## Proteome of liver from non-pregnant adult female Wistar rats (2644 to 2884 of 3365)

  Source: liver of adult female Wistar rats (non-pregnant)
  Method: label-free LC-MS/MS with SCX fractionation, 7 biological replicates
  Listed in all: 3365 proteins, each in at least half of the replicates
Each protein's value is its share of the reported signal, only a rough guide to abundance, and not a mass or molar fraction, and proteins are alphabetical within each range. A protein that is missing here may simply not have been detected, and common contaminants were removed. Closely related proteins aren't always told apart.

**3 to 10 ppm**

| Gene | Accession |
| --- | --- |
| A0A0G2K477 | A0A0G2K477 |
| Abcg2 | Q80W57 |
| Abhd1 | Q5RK23 |
| Abhd5 | Q6QA69 |
| Actr1a | P85515 |
| Afg3l1 | D3ZZ20 |
| Agpat3 | G3V648 |
| Akap5 | P24587 |
| Akt2 | P47197 |
| Alas1 | P13195 |
| Ank3 | O70511 |
| Ankrd28 | F1M400 |
| Anp32e | Q5XIE0 |
| Aox2 | Q5QE78 |
| Arap1 | F1LM60 |
| Arhgap12 | A0A0G2K1Z2 |
| Arhgef7 | O55043 |
| Arih1 | D3ZXL1 |
| Armc10 | B1WBW4 |
| Arvcf | B4F7F3 |
| Aspa | Q9R1T5 |
| Aspn | Q5XIH1 |
| Bag1 | B0K019 |
| Bag6 | Q6MG49 |
| Bax | Q9JKL3 |
| Baz1b | G3V661 |
| Bche | Q9JKC1 |
| C1s | Q6P6T1 |
| C2cd2 | A0A0G2JU40 |
| Casp3 | P55213 |
| Cavin1 | P85125 |
| Cdh1 | Q9R0T4 |
| Cfhr2 | F1LWS4 |
| Chmp2b | F1M8B7 |
| Chtop | Q498T2 |
| Ckap4 | D3ZH41 |
| Ckap5 | F1M949 |
| Cnot1 | G3V7M0 |
| Colec10 | D4A7F6 |
| Commd4 | A0A0G2K6N9 |
| Comtd1 | D3ZM21 |
| Cox19 | D3ZIS5 |
| Cpn2 | F1LQT4 |
| Ctdsp1 | B1WC24 |
| Dab2 | O88797 |
| Ddhd1 | Q3ZAU5 |
| Ddx23 | G3V9M1 |
| Ddx42 | D4A031 |
| Denr | D3ZU54 |
| Dhodh | Q63707 |
| Dhrs3 | Q3B7V0 |
| Dhrs7 | D4A0T8 |
| Dmac2l | Q5XIM4 |
| Dnajb2 | B2RYA8 |
| Dnajc1 | F1LVX1 |
| Dpysl3 | Q62952 |
| Dst | D3ZC56 |
| Dtd2 | B0K034 |
| Dusp23 | D3ZRL3 |
| Dysf | D4A6X1 |
| Ece1 | P42893 |
| Edf1 | P69736 |
| Efr3a | D4ADS9 |
| Eif2b2 | Q62818 |
| Eif2d | Q5PPG7 |
| Ergic3 | D3ZU83 |
| Ermp1 | Q6UPR8 |
| Etl4 | M0R5H1 |
| Etnk2 | D3ZRW8 |
| Fam107b | Q5U4F3 |
| Fam114a2 | D3ZC89 |
| Fam210a | Q5XIJ4 |
| Fam50a | G3V9M8 |
| Farp1 | F1LYQ8 |
| Farp2 | D3ZFK8 |
| Fbn1 | G3V9M6 |
| Fbxo6 | Q923V4 |
| Fen1 | Q5XIP6 |
| Fgd4 | O88387 |
| Fhit | Q9JIX3 |
| Flot1 | Q9Z1E1 |
| Fmo4 | Q8K4B7 |
| Ganc | D4A7G5 |
| Ghr | P16310 |
| Gjb1 | P08033 |
| Golga5 | Q3ZU82 |
| Gprin3 | D3ZF21 |
| Gripap1 | Q9JHZ4 |
| Grsf1 | A0A0G2JTY6 |
| Guk1 | E9PTV0 |
| Hao2 | Q07523 |
| Hcls1 | Q68FX4 |
| Helz2 | D4ADC2 |
| Hmgb2 | P52925 |
| Hmgcr | P51639 |
| Hspa14 | Q6AYB4 |
| Hspa4l | F7F2F3 |
| Htatsf1 | D4A997 |
| Ifgga2l1 | Q5FVQ6 |
| Ifi35 | Q5M849 |
| Inpp1 | Q5RJK6 |
| Itga5 | A0A0G2K1E2 |
| Itga9 | D3ZN51 |
| Itgb2 | B2RYB8 |
| Itsn2 | M0R7A6 |
| Larp4 | A0A0G2K8A9 |
| Lmo7 | A0A0G2K174 |
| Lrrc40 | G3V7I7 |
| Lrrc47 | F1LT49 |
| Lrrc57 | Q5FVI3 |
| Lrrfip2 | Q4V7E8 |
| Luc7l2 | B2RYP6 |
| Luc7l3 | D3ZFB2 |
| Manba | Q4FZV0 |
| Marchf5 | B0BNF6 |
| Me3 | A0A0G2K4C6 |
| Met | P97523 |
| Mfn2 | Q8R500 |
| Mgmt | P24528 |
| Micu1 | Q6P6Q9 |
| Mlx | A2VCV8 |
| Mnda | Q5U2R8 |
| Mob1a | Q3T1J9 |
| Mpdz | O55164 |
| Mpi | Q68FX1 |
| Mrpl15 | A0A0G2K9B4 |
| Mrpl16 | Q5M818 |
| Mrpl21 | D3ZMR9 |
| Mrpl37 | Q6AXT0 |
| Mrpl39 | M0R6J0 |
| Mrpl50 | D3ZYL4 |
| Mrps9 | B0BN68 |
| Mt-atp8 | P11608 |
| Mtch1 | A0A1W2Q6G8 |
| Mtss1 | A0A0G2K2D5 |
| Nat8 | Q9QXT3 |
| Ncbp1 | Q56A27 |
| Nck1 | A0A0G2JUA7 |
| Ncstn | Q8CGU6 |
| Ndst1 | Q02353 |
| Necap1 | P69682 |
| Nr3c1 | P06536 |
| Numb | Q2LC84 |
| Nup155 | P37199 |
| Nup210 | P11654 |
| Nup62 | P17955 |
| Nup93 | Q66HC5 |
| Oas1a | Q05961 |
| Odr4 | D3ZV63 |
| Optn | Q8R5M4 |
| Osbpl1a | Q8K4M9 |
| Otub2 | D3ZAR8 |
| Parvb | D3ZKG5 |
| Pawr | Q62627 |
| Pbdc1 | G3V6C3 |
| Pctp | P53809 |
| Pdcd11 | D3ZNI3 |
| Pde12 | Q6AXQ5 |
| Pds5a | A4L9P7 |
| Pelo | Q5XIP1 |
| Phldb2 | D3ZTL3 |
| Phyhd1 | Q5BJP9 |
| Pign | E9PTA5 |
| Pisd | D3ZAW2 |
| Pofut1 | Q6EV70 |
| Polr2a | D4A5A6 |
| Ppat | P35433 |
| Ppfibp1 | A0A0G2K781 |
| Ppfibp2 | G3V9H6 |
| Ppm1g | F1LNI5 |
| Proz | G3V8K8 |
| Prpf4 | D4A7J8 |
| Prpf40a | D3ZJ92 |
| Prpf6 | A1A5S1 |
| Prrc2a | Q6MG48 |
| Psmg1 | D4AAH6 |
| Psph | Q5M819 |
| Ptk2 | O35346 |
| Ptp4a2/Ptp4a1 | Q6P9X4 |
| Ptpmt1 | P0C089 |
| Ptpn23 | O88902 |
| Pxn | Q66H76 |
| Q642A4 | Q642A4 |
| Rab3gap1 | P69735 |
| Rabggtb | Q08603 |
| Rad21 | Q4KLH7 |
| Rae1 | Q3SWS8 |
| Rcc1 | B1H227 |
| Rheb | Q62639 |
| Ric8a | Q80ZG1 |
| Rnmt | Q5U2U7 |
| Rpia | D4A7L6 |
| Rtp3 | D4A1N0 |
| Sart1 | Q5XIW8 |
| Sdf2 | D4A4H5 |
| Sec11a | P42667 |
| Sh3glb1 | Q6AYE2 |
| Shc1 | Q5M824 |
| Sidt2 | D3ZEH5 |
| Sil1 | Q6P6S4 |
| Slc12a7 | Q5RK27 |
| Slc20a2 | Q63488 |
| Slc27a1 | P97849 |
| Slco1a1 | P46720 |
| Slk | G3V7I8 |
| Smarca5 | F1LNL2 |
| Smarce1 | Q56A18 |
| Snap23 | O70377 |
| Spta1 | D4A678 |
| Sra1 | Q6QGW5 |
| Srsf5 | Q09167 |
| Stk4 | D4A648 |
| Strn3 | P58405 |
| Sumo1 | Q5I0H3 |
| Susd2 | A0A0G2K0Q8 |
| Tap2 | Q6MGA3 |
| Tbl1xr1 | D3ZNF4 |
| Tfcp2 | G3V969 |
| Tfrc | Q99376 |
| Thbs1 | A0A0G2JV24 |
| Thrsp | P04143 |
| Tmx2 | Q5XIK2 |
| Tp53rkb | D3ZCD7 |
| Tsg101 | Q6IRE4 |
| Ubap2 | A0A0G2JYD1 |
| Ube2r2 | B2RZ96 |
| Ube2z | Q3B7D1 |
| Ube3c | D3ZHB7 |
| Use1 | F1LQ22 |
| Vps13a | D4A899 |
| Vps16 | Q642A9 |
| Wdr5 | Q498M4 |
| Wnk1 | Q9JIH7 |
| Xpnpep2 | Q99MA2 |
| Xpnpep3 | B5DEQ3 |
| Yes1 | F1LM93 |
| Zc3hav1 | Q8K3Y6 |
| Zfyve1 | D4A3T4 |
| Znrf2 | M0RBD9 |
| Zyx | D4A7U1 |
| Zzef1 | D3ZG78 |